# Mycobacterium tuberculosis tpx, Thiol peroxidase

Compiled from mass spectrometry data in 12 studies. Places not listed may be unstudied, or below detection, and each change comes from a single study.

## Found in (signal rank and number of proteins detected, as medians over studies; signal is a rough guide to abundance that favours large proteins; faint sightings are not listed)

• cultured cells [rank 400 of 2000 (11 studies, middle half 92 to 600)]

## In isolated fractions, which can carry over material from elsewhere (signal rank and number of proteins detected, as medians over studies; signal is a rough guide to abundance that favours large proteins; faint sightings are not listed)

• cultured cells, culture medium [rank 77 of 780 (1 study)]

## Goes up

• corramycin (0.125x MIC, 5 d) vs DMSO — Mycobacterium tuberculosis H37Ra cells grown in 7H9 medium with OADC — 1.6-fold (n=4)
• acid stress pH 4.5 vs pH 6.5 — culture filtrate of Mycobacterium tuberculosis clinical isolate S169 cultures — 1.7-fold (n=3)